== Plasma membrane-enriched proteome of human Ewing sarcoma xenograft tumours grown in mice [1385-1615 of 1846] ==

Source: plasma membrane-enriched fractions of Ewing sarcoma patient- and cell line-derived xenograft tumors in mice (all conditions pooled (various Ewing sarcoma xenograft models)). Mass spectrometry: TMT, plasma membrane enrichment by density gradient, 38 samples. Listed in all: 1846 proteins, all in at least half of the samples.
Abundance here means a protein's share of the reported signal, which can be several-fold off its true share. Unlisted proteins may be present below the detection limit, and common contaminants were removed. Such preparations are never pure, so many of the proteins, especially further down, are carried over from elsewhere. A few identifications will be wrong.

  Gamma-adducin (ADD3)	110 ppm, annotated in: cytoplasm and cytoskeleton
  N-alpha-acetyltransferase 15, NatA auxiliary subunit (NAA15)	110 ppm, annotated in: cytoplasm and nucleus
  Glutathione S-transferase 3, mitochondrial (MGST3)	110 ppm, annotated in: mitochondrion
  Glutamyl aminopeptidase (ENPEP)	110 ppm, annotated in: cell membrane
  Regulator of nonsense transcripts 1 (UPF1)	110 ppm, annotated in: cytoplasm and p-body
  Paxillin (PXN)	100 ppm, annotated in: cytoplasm and cytoskeleton
  3-ketoacyl-CoA thiolase, mitochondrial (ACAA2)	100 ppm, annotated in: mitochondrion
  Gasdermin-D (GSDMD)	100 ppm, annotated in: cytoplasm and cytosol
  Immediate early response 3-interacting protein 1 (IER3IP1)	100 ppm, annotated in: endoplasmic reticulum
  Dephospho-CoA kinase domain-containing protein (DCAKD)	100 ppm
  Calpain small subunit 1 (CAPNS1)	100 ppm, annotated in: cytoplasm and cell membrane
  Thioredoxin-related transmembrane protein 2 (TMX2)	100 ppm, annotated in: endoplasmic reticulum and mitochondrion
  F-actin-capping protein subunit beta (CAPZB)	100 ppm, annotated in: cytoplasm and cytoskeleton
  Twinfilin-2 (TWF2)	100 ppm, annotated in: cytoplasm and cytoskeleton
  Ceramide synthase 2 (CERS2)	100 ppm, annotated in: endoplasmic reticulum
  NADH dehydrogenase [ubiquinone] 1 alpha subcomplex subunit 13 (NDUFA13)	100 ppm, annotated in: mitochondrion and nucleus
  Integrin alpha-4 (ITGA4)	100 ppm, annotated in: membrane
  ATP-binding cassette sub-family C member 3 (ABCC3)	100 ppm, annotated in: basolateral cell membrane and basal cell membrane
  Prefoldin subunit 5 (PFDN5)	100 ppm, annotated in: nucleus and cytoplasm
  Condensin complex subunit 2 (NCAPH)	100 ppm, annotated in: nucleus and cytoplasm
  Carbonic anhydrase 12 (CA12)	100 ppm, annotated in: membrane and cell membrane
  NADH-cytochrome b5 reductase 1 (CYB5R1)	100 ppm, annotated in: membrane
  Ras-related protein Rab-6D (RAB6D)	100 ppm
  Sorcin (SRI)	100 ppm, annotated in: cytoplasm and sarcoplasmic reticulum membrane
  Motile sperm domain-containing protein 2 (MOSPD2)	100 ppm, annotated in: endoplasmic reticulum
  Cytoplasmic dynein 1 light intermediate chain 1 (DYNC1LI1)	100 ppm, annotated in: cytoplasm and chromosome
  C-Jun-amino-terminal kinase-interacting protein 4 (SPAG9)	100 ppm, annotated in: cytoplasm and perinuclear region
  Mitogen-activated protein kinase 1 (MAPK1)	100 ppm, annotated in: cytoplasm and cytoskeleton
  Antigen peptide transporter 2 (TAP2)	100 ppm, annotated in: endoplasmic reticulum
  Serine incorporator 1 (SERINC1)	100 ppm, annotated in: endoplasmic reticulum
  Phospholipid-transporting ATPase IC (ATP8B1)	100 ppm, annotated in: cell membrane and apical cell membrane
  Inositol 1,4,5-trisphosphate-gated calcium channel ITPR1 (ITPR1)	99 ppm, annotated in: endoplasmic reticulum and cytoplasmic vesicle
  Retinol-binding protein 1 (RBP1)	99 ppm, annotated in: cytoplasm and lipid droplet
  Golgi pH regulator B (GPR89B)	99 ppm, annotated in: Golgi
  Integral membrane protein 2A (ITM2A)	99 ppm, annotated in: membrane
  Aldo-keto reductase family 1 member A1 (AKR1A1)	98 ppm, annotated in: cytoplasm and cytosol
  Opioid-binding protein/cell adhesion molecule (OPCML)	98 ppm, annotated in: cell membrane
  Ubiquitin-like modifier-activating enzyme 6 (UBA6)	98 ppm
  Symplekin (SYMPK)	98 ppm, annotated in: cytoplasm and cytoskeleton
  DNA topoisomerase 1 (TOP1)	97 ppm, annotated in: nucleus and nucleolus
  AP-1 complex subunit mu-1 (AP1M1)	97 ppm, annotated in: Golgi and cytoplasmic vesicle
  Clathrin interactor 1 (CLINT1)	97 ppm, annotated in: cytoplasm and perinuclear region
  Macrophage-capping protein (CAPG)	96 ppm, annotated in: nucleus and cytoplasm
  Interferon-induced, double-stranded RNA-activated protein kinase (EIF2AK2)	96 ppm, annotated in: cytoplasm and nucleus
  Eukaryotic initiation factor 4A-III (EIF4A3)	96 ppm, annotated in: nucleus and cytoplasm
  E3 ubiquitin-protein ligase RNF213 (RNF213)	95 ppm, annotated in: cytoplasm and cytosol
  Leucine-rich repeat-containing protein 47 (LRRC47)	95 ppm
  Syndecan-1 (SDC1)	95 ppm, annotated in: membrane and secreted
  Adenosine 5'-monophosphoramidase HINT3 (HINT3)	95 ppm, annotated in: cytoplasm and nucleus
  Double-strand break repair protein MRE11 (MRE11)	95 ppm, annotated in: nucleus and chromosome
  Ubiquitin-conjugating enzyme E2 K (UBE2K)	95 ppm, annotated in: cytoplasm
  Pre-mRNA-processing factor 40 homolog A (PRPF40A)	95 ppm, annotated in: nucleus
  Ubiquilin-1 (UBQLN1)	95 ppm, annotated in: cytoplasm and nucleus
  NADH dehydrogenase [ubiquinone] flavoprotein 2, mitochondrial (NDUFV2)	95 ppm, annotated in: mitochondrion
  Dihydrolipoyllysine-residue succinyltransferase component of 2-oxoglutarate dehydrogenase complex, mitochondrial (DLST)	95 ppm, annotated in: mitochondrion and nucleus
  ER membrane protein complex subunit 10 (EMC10)	95 ppm, annotated in: endoplasmic reticulum and secreted
  Adhesion G protein-coupled receptor E2 (ADGRE2)	94 ppm, annotated in: cell membrane and cell projection
  Eukaryotic translation initiation factor 1A, X-chromosomal (EIF1AX)	94 ppm, annotated in: cytoplasm
  Apoptosis inhibitor 5 (API5)	94 ppm, annotated in: nucleus and cytoplasm
  Thymosin beta-4 (TMSB4X)	94 ppm, annotated in: cytoplasm and cytoskeleton
  NADH dehydrogenase [ubiquinone] iron-sulfur protein 4, mitochondrial (NDUFS4)	94 ppm, annotated in: mitochondrion
  Monocarboxylate transporter 8 (SLC16A2)	94 ppm, annotated in: cell membrane and apical cell membrane
  Tumor protein D54 (TPD52L2)	94 ppm
  ERO1-like protein alpha (ERO1A)	93 ppm, annotated in: endoplasmic reticulum and Golgi
  Vesicle-associated membrane protein 5 (VAMP5)	93 ppm, annotated in: cell membrane and endomembrane system
  Apolipoprotein E (APOE)	93 ppm, annotated in: secreted and extracellular space
  OCIA domain-containing protein 1 (OCIAD1)	93 ppm, annotated in: endosome
  Hyccin (HYCC1)	93 ppm, annotated in: cytoplasm and cytosol
  Phosphoserine aminotransferase (PSAT1)	93 ppm
  Spermine synthase (SMS)	92 ppm
  Adapter SH3BGRL (SH3BGRL)	92 ppm, annotated in: cytoplasm and cytosol
  Small ribosomal subunit protein eS6 (RPS6)	92 ppm, annotated in: cytoplasm and nucleus
  Sorting nexin-3 (SNX3)	92 ppm, annotated in: early endosome and cytoplasmic vesicle
  ATP synthase peripheral stalk subunit OSCP, mitochondrial (ATP5PO)	92 ppm, annotated in: mitochondrion
  Exocyst complex component 4 (EXOC4)	92 ppm, annotated in: midbody and midbody ring
  Translation initiation factor eIF2B subunit alpha (EIF2B1)	92 ppm, annotated in: cytoplasm and cytosol
  Heterogeneous nuclear ribonucleoprotein U-like protein 2 (HNRNPUL2)	91 ppm, annotated in: nucleus
  Survival motor neuron protein (SMN1)	91 ppm, annotated in: nucleus and gem
  Rab GDP dissociation inhibitor alpha (GDI1)	91 ppm, annotated in: cytoplasm and Golgi
  Lipopolysaccharide-responsive and beige-like anchor protein (LRBA)	91 ppm, annotated in: cell membrane and endoplasmic reticulum
  Peroxisomal multifunctional enzyme type 2 (HSD17B4)	91 ppm, annotated in: peroxisome
  Noelin (OLFM1)	91 ppm, annotated in: secreted and synapse
  Lysophosphatidic acid receptor 1 (LPAR1)	91 ppm, annotated in: cell surface and cell membrane
  Rho-associated protein kinase 2 (ROCK2)	90 ppm, annotated in: cytoplasm and cell membrane
  V-type proton ATPase subunit D (ATP6V1D)	90 ppm, annotated in: membrane and cytoplasmic vesicle
  Large ribosomal subunit protein eL36 (RPL36)	90 ppm, annotated in: cytoplasm and cytosol
  Contactin-associated protein-like 2 (CNTNAP2)	90 ppm, annotated in: membrane and cell projection
  Serine/threonine-protein phosphatase 2A 65 kDa regulatory subunit A beta isoform (PPP2R1B)	89 ppm
  Sarcolemmal membrane-associated protein (SLMAP)	88 ppm, annotated in: cell membrane and sarcolemma
  Rho-related GTP-binding protein RhoB (RHOB)	88 ppm, annotated in: late endosome membrane and cell membrane
  Cytosolic iron-sulfur assembly component 2B (CIAO2B)	88 ppm, annotated in: nucleus and cytoplasm
  Sister chromatid cohesion protein PDS5 homolog B (PDS5B)	88 ppm, annotated in: nucleus
  RAD50-interacting protein 1 (RINT1)	87 ppm, annotated in: cytoplasm and endoplasmic reticulum
  Neurogenic locus notch homolog protein 1 (NOTCH1)	87 ppm, annotated in: cell membrane and late endosome membrane
  UMP-CMP kinase (CMPK1)	87 ppm, annotated in: nucleus and cytoplasm
  1-acyl-sn-glycerol-3-phosphate acyltransferase alpha (AGPAT1)	87 ppm, annotated in: endoplasmic reticulum
  Superoxide dismutase [Cu-Zn] (SOD1)	86 ppm, annotated in: cytoplasm and nucleus
  Tubulin gamma-1 chain (TUBG1)	86 ppm, annotated in: cytoplasm and cytoskeleton
  Dedicator of cytokinesis protein 7 (DOCK7)	86 ppm, annotated in: cell projection and axon
  Exocyst complex component 3 (EXOC3)	86 ppm, annotated in: cytoplasm and perinuclear region
  Mitochondrial fission factor (MFF)	86 ppm, annotated in: mitochondrion and peroxisome
  Protocadherin-7 (PCDH7)	86 ppm, annotated in: cell membrane
  Reticulocalbin-3 (RCN3)	86 ppm, annotated in: endoplasmic reticulum
  Protein lifeguard 3 (TMBIM1)	85 ppm, annotated in: membrane and lysosome
  Eukaryotic peptide chain release factor GTP-binding subunit ERF3A (GSPT1)	85 ppm
  DNA topoisomerase 2-beta (TOP2B)	85 ppm, annotated in: nucleus and nucleolus
  Ras-related protein Rab-32 (RAB32)	84 ppm, annotated in: mitochondrion and cytoplasmic vesicle
  LEM domain-containing protein 2 (LEMD2)	84 ppm, annotated in: nucleus and cytoplasm
  Elongator complex protein 3 (ELP3)	84 ppm, annotated in: cytoplasm and nucleus
  VWFA and cache domain-containing protein 1 (CACHD1)	84 ppm, annotated in: membrane
  COP9 signalosome complex subunit 3 (COPS3)	84 ppm, annotated in: cytoplasm and nucleus
  Tricarboxylate transport protein, mitochondrial (SLC25A1)	84 ppm, annotated in: mitochondrion
  BET1 homolog (BET1)	84 ppm, annotated in: endoplasmic reticulum and Golgi
  Ras-related protein R-Ras2 (RRAS2)	84 ppm, annotated in: cell membrane and Golgi
  Nicastrin (NCSTN)	84 ppm, annotated in: membrane and cytoplasmic vesicle membrane
  COP9 signalosome complex subunit 1 (GPS1)	83 ppm, annotated in: cytoplasm and nucleus
  Adenylate cyclase type 7 (ADCY7)	83 ppm, annotated in: membrane
  Importin subunit alpha-1 (KPNA2)	83 ppm, annotated in: cytoplasm and nucleus
  mRNA export factor RAE1 (RAE1)	82 ppm, annotated in: cytoplasm and nucleus
  Lysosomal protective protein (CTSA)	82 ppm, annotated in: lysosome
  Small ribosomal subunit protein uS19 (RPS15)	82 ppm, annotated in: cytoplasm
  Sodium/potassium-transporting ATPase subunit beta-1 (ATP1B1)	82 ppm, annotated in: cell membrane and apical cell membrane
  Cold shock domain-containing protein E1 (CSDE1)	82 ppm, annotated in: cytoplasm and stress granule
  Prefoldin subunit 6 (PFDN6)	81 ppm
  Dipeptidyl peptidase 3 (DPP3)	81 ppm, annotated in: cytoplasm and cytosol
  Sterol O-acyltransferase 1 (SOAT1)	80 ppm, annotated in: endoplasmic reticulum
  Transmembrane protein 14C (TMEM14C)	80 ppm, annotated in: mitochondrion
  Proteasome subunit alpha type-5 (PSMA5)	80 ppm, annotated in: cytoplasm and nucleus
  Aldehyde dehydrogenase 1A1 (ALDH1A1)	80 ppm, annotated in: cytoplasm and cytosol
  Multifunctional methyltransferase subunit TRM112-like protein (TRMT112)	79 ppm, annotated in: nucleus and nucleoplasm
  26S proteasome non-ATPase regulatory subunit 7 (PSMD7)	79 ppm
  Glycogen debranching enzyme (AGL)	79 ppm, annotated in: cytoplasm
  Heterogeneous nuclear ribonucleoproteins C1/C2 (HNRNPC)	79 ppm, annotated in: nucleus
  RNA-binding protein 8A (RBM8A)	79 ppm, annotated in: nucleus and cytoplasm
  Cysteine-rich protein 2 (CRIP2)	79 ppm
  Exportin-7 (XPO7)	78 ppm, annotated in: cytoplasm and nucleus
  Small nuclear ribonucleoprotein E (SNRPE)	78 ppm, annotated in: cytoplasm and cytosol
  Myeloid-associated differentiation marker (MYADM)	78 ppm, annotated in: membrane
  Delta(24)-sterol reductase (DHCR24)	78 ppm, annotated in: endoplasmic reticulum and Golgi
  Equilibrative nucleobase transporter 1 (SLC43A3)	78 ppm, annotated in: basolateral cell membrane
  Peptidyl-prolyl cis-trans isomerase FKBP2 (FKBP2)	78 ppm, annotated in: endoplasmic reticulum
  Endothelial protein C receptor (PROCR)	78 ppm, annotated in: membrane
  STE20/SPS1-related proline-alanine-rich protein kinase (STK39)	77 ppm, annotated in: cytoplasm and nucleus
  Rab-like protein 3 (RABL3)	77 ppm
  Heat shock factor-binding protein 1 (HSBP1)	77 ppm, annotated in: nucleus
  Ganglioside-induced differentiation-associated protein 1 (GDAP1)	77 ppm, annotated in: mitochondrion and cytoplasm
  Protein DOP1B (DOP1B)	77 ppm, annotated in: early endosome membrane and Golgi
  Myosin-8 (MYH8)	77 ppm, annotated in: cytoplasm and myofibril
  Ras GTPase-activating-like protein IQGAP2 (IQGAP2)	76 ppm
  Chromodomain-helicase-DNA-binding protein 3 (CHD3)	76 ppm, annotated in: nucleus and pml body
  Heat shock 70 kDa protein 13 (HSPA13)	75 ppm, annotated in: microsome and endoplasmic reticulum
  Type 2 phosphatidylinositol 4,5-bisphosphate 4-phosphatase (PIP4P2)	74 ppm, annotated in: late endosome membrane and lysosome
  Protein lin-7 homolog A (LIN7A)	74 ppm, annotated in: cell membrane and basolateral cell membrane
  Cationic amino acid transporter 3 (SLC7A3)	74 ppm, annotated in: cell membrane
  Casein kinase II subunit beta (CSNK2B)	74 ppm, annotated in: nucleus
  Protein Niban 1 (NIBAN1)	74 ppm, annotated in: cytoplasm and membrane
  Transmembrane emp24 domain-containing protein 3 (TMED3)	74 ppm, annotated in: endoplasmic reticulum and Golgi
  Armadillo repeat-containing protein 10 (ARMC10)	74 ppm, annotated in: endoplasmic reticulum and mitochondrion
  Signal transducer and activator of transcription 1-alpha/beta (STAT1)	73 ppm, annotated in: cytoplasm and nucleus
  Metalloreductase STEAP3 (STEAP3)	73 ppm, annotated in: endosome membrane
  Polyamine-transporting ATPase 13A3 (ATP13A3)	73 ppm, annotated in: recycling endosome membrane and early endosome membrane
  Small nuclear ribonucleoprotein Sm D1 (SNRPD1)	73 ppm, annotated in: cytoplasm and cytosol
  Huntingtin-interacting protein 1-related protein (HIP1R)	72 ppm, annotated in: cytoplasm and perinuclear region
  Attractin (ATRN)	72 ppm, annotated in: cell membrane and secreted
  Matrix-remodeling-associated protein 7 (MXRA7)	72 ppm, annotated in: membrane
  Fibrinogen beta chain (FGB)	72 ppm, annotated in: secreted
  DCN1-like protein 3 (DCUN1D3)	72 ppm, annotated in: cell membrane and cytoplasm
  Tubulin beta-4A chain (TUBB4A)	72 ppm, annotated in: cytoplasm and cytoskeleton
  DNA replication licensing factor MCM4 (MCM4)	71 ppm, annotated in: nucleus and chromosome
  Arginine--tRNA ligase, cytoplasmic (RARS1)	71 ppm, annotated in: cytoplasm and cytosol
  RUN and FYVE domain-containing protein 1 (RUFY1)	71 ppm, annotated in: early endosome membrane
  Sorting nexin-1 (SNX1)	71 ppm, annotated in: endosome membrane and Golgi
  Tubulin beta-2A chain (TUBB2A)	70 ppm, annotated in: cytoplasm and cytoskeleton
  Long-chain fatty acid transport protein 1 (SLC27A1)	70 ppm, annotated in: cell membrane and endomembrane system
  ATP-dependent zinc metalloprotease YME1L1 (YME1L1)	70 ppm, annotated in: mitochondrion
  DNA polymerase delta catalytic subunit (POLD1)	70 ppm, annotated in: nucleus
  Serine/threonine-protein phosphatase 2A activator (PTPA)	70 ppm, annotated in: cytoplasm and nucleus
  EH domain-containing protein 2 (EHD2)	70 ppm, annotated in: cell membrane and membrane
  Plasmanylethanolamine desaturase 1 (PEDS1)	70 ppm, annotated in: endoplasmic reticulum
  MMS19 nucleotide excision repair protein homolog (MMS19)	69 ppm, annotated in: nucleus and cytoplasm
  Interferon-induced transmembrane protein 3 (IFITM3)	69 ppm, annotated in: cell membrane and late endosome membrane
  Mitofusin-2 (MFN2)	69 ppm, annotated in: mitochondrion
  Protein S100-A14 (S100A14)	69 ppm, annotated in: cytoplasm
  Ribose-phosphate pyrophosphokinase 2 (PRPS2)	69 ppm
  GTP:AMP phosphotransferase AK3, mitochondrial (AK3)	69 ppm, annotated in: mitochondrion
  Peroxisomal acyl-coenzyme A oxidase 1 (ACOX1)	69 ppm, annotated in: peroxisome
  Tyrosine-protein phosphatase non-receptor type 11 (PTPN11)	68 ppm, annotated in: cytoplasm and nucleus
  FK506-binding protein 15 (FKBP15)	68 ppm, annotated in: cytoplasm and cell projection
  NEDD8-activating enzyme E1 catalytic subunit (UBA3)	68 ppm
  DNA topoisomerase 2-alpha (TOP2A)	67 ppm, annotated in: cytoplasm and nucleus
  Vacuolar protein sorting-associated protein 29 (VPS29)	67 ppm, annotated in: cytoplasm and membrane
  Prostaglandin reductase 1 (PTGR1)	67 ppm, annotated in: cytoplasm
  Mitochondrial import receptor subunit TOM22 homolog (TOMM22)	67 ppm, annotated in: mitochondrion
  Eukaryotic translation initiation factor 6 (EIF6)	67 ppm, annotated in: cytoplasm and nucleus
  Lysosome-associated membrane glycoprotein 1 (LAMP1)	67 ppm, annotated in: lysosome and endosome membrane
  Histone deacetylase 1 (HDAC1)	67 ppm, annotated in: nucleus
  Protein tweety homolog 3 (TTYH3)	67 ppm, annotated in: cell membrane
  Y+L amino acid transporter 2 (SLC7A6)	66 ppm, annotated in: cell membrane
  GEL complex subunit OPTI (RAB5IF)	66 ppm, annotated in: endoplasmic reticulum and mitochondrion
  SEC23-interacting protein (SEC23IP)	66 ppm, annotated in: cytoplasmic vesicle and copii-coated vesicle membrane
  Phosphatidylserine lipase ABHD16A (ABHD16A)	66 ppm, annotated in: membrane
  Programmed cell death protein 4 (PDCD4)	66 ppm, annotated in: nucleus and cytoplasm
  Transportin-2 (TNPO2)	66 ppm, annotated in: cytoplasm and nucleus
  Actin-related protein 2/3 complex subunit 5 (ARPC5)	65 ppm, annotated in: cytoplasm and cytoskeleton
  (E3-independent) E2 ubiquitin-conjugating enzyme (UBE2O)	65 ppm, annotated in: cytoplasm and nucleus
  All-trans-retinol 13,14-reductase (RETSAT)	65 ppm, annotated in: endoplasmic reticulum
  Coiled-coil domain-containing protein 28A (CCDC28A)	65 ppm
  Adhesion G protein-coupled receptor A2 (ADGRA2)	65 ppm, annotated in: cell membrane and cell projection
  Glucose 1,6-bisphosphate synthase (PGM2L1)	65 ppm, annotated in: cytoplasm and cytosol
  NPC intracellular cholesterol transporter 1 (NPC1)	65 ppm, annotated in: late endosome membrane and lysosome
  Translin (TSN)	65 ppm, annotated in: cytoplasm and nucleus
  Plexin-A3 (PLXNA3)	64 ppm, annotated in: cell membrane
  Transmembrane protein 115 (TMEM115)	64 ppm, annotated in: Golgi
  Heparan sulfate 2-O-sulfotransferase 1 (HS2ST1)	64 ppm, annotated in: Golgi
  ADP-ribosylation factor-like protein 13B (ARL13B)	63 ppm, annotated in: cell projection and cilium membrane
  FERM, ARHGEF and pleckstrin domain-containing protein 2 (FARP2)	63 ppm
  RRP12-like protein (RRP12)	63 ppm, annotated in: nucleus and nucleolus
  Protein C-mannosyl-transferase DPY19L1 (DPY19L1)	63 ppm, annotated in: endoplasmic reticulum
  RNA cytosine C(5)-methyltransferase NSUN2 (NSUN2)	63 ppm, annotated in: nucleus and nucleolus
  Isocitrate dehydrogenase [NAD] subunit alpha, mitochondrial (IDH3A)	63 ppm, annotated in: mitochondrion
  Protein CIP2A (CIP2A)	63 ppm, annotated in: cytoplasm and chromosome
  Histidine--tRNA ligase, cytoplasmic (HARS1)	63 ppm, annotated in: cytoplasm
  Lysophospholipase D GDPD1 (GDPD1)	63 ppm, annotated in: cytoplasm and membrane
  Mitochondrial import receptor subunit TOM20 homolog (TOMM20)	63 ppm, annotated in: mitochondrion
  Endothelin-converting enzyme 1 (ECE1)	63 ppm, annotated in: cell membrane
  Cytochrome P450 26B1 (CYP26B1)	63 ppm, annotated in: endoplasmic reticulum and microsome membrane
  Acetyl-CoA carboxylase 1 (ACACA)	63 ppm, annotated in: cytoplasm and cytosol
  Rho-related GTP-binding protein RhoC (RHOC)	63 ppm, annotated in: cell membrane and cleavage furrow
  cAMP-dependent protein kinase type II-beta regulatory subunit (PRKAR2B)	62 ppm, annotated in: cytoplasm and cell membrane
  Interleukin-6 receptor subunit beta (IL6ST)	62 ppm, annotated in: cell membrane and secreted
  ER membrane protein complex subunit 4 (EMC4)	62 ppm, annotated in: endoplasmic reticulum